## PRA1A3, PRA1 family protein A3 in Arabidopsis thaliana

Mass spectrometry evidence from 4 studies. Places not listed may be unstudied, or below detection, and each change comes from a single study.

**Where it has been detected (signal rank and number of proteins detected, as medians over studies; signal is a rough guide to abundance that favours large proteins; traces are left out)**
root | no. 980 of 7600 (3 studies, 870 to 1100)
shoot | no. 1600 of 6100 (2 studies, 1500 to 1700)
seed | no. 2400 of 7800 (1 study)